## Cd44 CD44 antigen in Rattus norvegicus

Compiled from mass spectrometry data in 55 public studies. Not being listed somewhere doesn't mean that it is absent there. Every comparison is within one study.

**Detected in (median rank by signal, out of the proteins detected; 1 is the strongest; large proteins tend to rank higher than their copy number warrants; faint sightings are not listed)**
NR8383 cells: #310 of 3700 (2 studies, 160 to 460)
NR8383 macrophages: #210 of 1300 (1 study)
biotube graft: #230 of 1600 (1 study)
blood: #220 of 1400 (1 study)
C6 cells: #200 of 1100 (2 studies, 130 to 280)
submandibular gland: #550 of 4700 (1 study)
spleen: #440 of 2600 (1 study)
bone marrow mesenchymal stromal cells: #950 of 7300 (1 study)
periodontal ligament: #280 of 600 (1 study)
bronchoalveolar lavage fluid: #380 of 1100 (1 study)
R28 cells: #790 of 4200 (1 study)
atrial cardiomyocytes: #820 of 4400 (1 study)
astrocytes: #760 of 3700 (1 study)
spinal cord: #1000 of 5500 (4 studies, 540 to 3300)
urine: #610 of 1900 (1 study)
cardiomyocytes: #970 of 4700 (2 studies, 450 to 1500)
intestinal fluid: #310 of 480 (1 study)
cerebrospinal fluid: #330 of 480 (1 study)
lung: #1200 of 5100 (3 studies, 1000 to 1300)
cochlea: #820 of 2000 (1 study)
trigeminal ganglion: #1500 of 4800 (1 study)
cardiomyocyte-neuron co-culture: #1200 of 2500 (1 study)
brain: #2100 of 6100 (2 studies, 1900 to 2200)
thymus: #1700 of 3800 (1 study)
frontal cortex: #2500 of 5800 (2 studies, 1000 to 3900)
oligodendrocyte precursor cells: #1900 of 3400 (1 study)
left atrium: #2600 of 5600 (1 study)
hippocampus: #3100 of 8000 (3 studies, 3000 to 4400)
skeletal muscle: #2100 of 3400 (1 study)
right atrium: #2700 of 5700 (1 study)
lateral septum: #2200 of 3800 (1 study)
heart: #2600 of 4400 (5 studies, 1100 to 3000)
prostate: #2500 of 3900 (1 study)
right ventricle: #2900 of 5300 (1 study)
glomerulus: #3200 of 6200 (1 study)
kidney: #3800 of 7600 (2 studies, 2700 to 4800)
primitive heart tube: #3600 of 7100 (1 study)
medial prefrontal cortex: #3100 of 4500 (1 study)
left ventricle: #3500 of 5400 (1 study)
neurointermediate lobe of pituitary: #4300 of 7400 (2 studies, 3400 to 5200)

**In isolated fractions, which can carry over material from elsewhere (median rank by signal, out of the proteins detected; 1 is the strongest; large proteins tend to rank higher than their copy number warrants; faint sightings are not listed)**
L6 myoblasts, membranes: #140 of 6200 (1 study)
cortical neurons, cell surface: #90 of 830 (1 study)
NR8383 cells, culture medium: #100 of 450 (1 study)
NR8383 macrophages, culture medium: #120 of 540 (1 study)

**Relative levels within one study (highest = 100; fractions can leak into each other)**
left atrium 100, right atrium 87, right ventricle 60, left ventricle 37
spleen 100, lung 32, heart 10, brain 9, down to kidney 2
lung 100, skeletal muscle 42, kidney 18, testis 9

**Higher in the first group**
right brain hemisphere of postnatal day 7 Wistar rat pups | hypoxia-ischemia with placebo vs sham surgery | 3x (n=12)
right cerebral cortex of adult rats | MCAO with 7 days reperfusion vs sham | 2x (n=4)
right cerebral cortex of adult rats | MCAO with 14 days reperfusion vs sham | 2.3x (n=4)
hippocampus of young (1.5-month-old) male rats | NHE6 knockout vs wild type | 1.9x (n=7)
hippocampus of 8.5-month-old male rats | NHE6 knockout vs wild type | 2.6x (n=7)
neonatal rat ventricular myocytes in culture | Tbx18 transduction vs GFP transduction | 2.2x (n=5)
rat alveolar macrophage NR8383 cells | iE-DAP (24 h) vs untreated | 1.6x (n=4)

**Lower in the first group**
membrane-enriched fraction of rat L6 myoblast cell line differentiated into myotubes | 3 days of differentiation vs undifferentiated myoblasts | 1.3x (n=3)
membrane-enriched fraction of rat L6 myoblast cell line differentiated into myotubes | 7-day myotubes vs undifferentiated myoblasts | 1.6x (n=3)
primary liver sinusoidal endothelial cells from male Sprague Dawley rats, cultured on collagen | dexamethasone vs untreated, both at 24 h | 1.6x (n=3)
primary liver sinusoidal endothelial cells from male Sprague Dawley rats, cultured on collagen | dexamethasone plus IL-1β vs IL-1β alone, at 24 h | 1.4x (n=3)

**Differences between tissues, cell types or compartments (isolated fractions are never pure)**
Rattus norvegicus | C6 glioma cells vs astrocytes | 2.5x higher (n=11)
Rattus norvegicus | kidney vs lung | 12x lower (n=8, technical repeats)
heart tissue of rats | left atrium vs left ventricle | 2.5x higher (n=3)
Rattus norvegicus | lung vs kidney | 5.2x higher (n=4)
Rattus norvegicus | leg muscle vs kidney | 2.5x higher (n=4)